JEQ12_017855 (Pyruvate kinase), Ovis aries

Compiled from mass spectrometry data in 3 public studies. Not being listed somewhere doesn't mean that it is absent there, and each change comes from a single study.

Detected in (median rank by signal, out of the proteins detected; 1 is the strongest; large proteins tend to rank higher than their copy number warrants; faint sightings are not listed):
lymphatic muscle cells: no. 6 of 770 (1 study)
liver: no. 2300 of 4800 (1 study)

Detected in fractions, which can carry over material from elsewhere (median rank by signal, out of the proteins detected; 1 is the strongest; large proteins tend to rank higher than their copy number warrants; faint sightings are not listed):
amniotic epithelial cells, microvesicle-depleted culture medium: no. 40 of 2100 (1 study)
amniotic epithelial cells, culture medium: no. 44 of 2400 (1 study)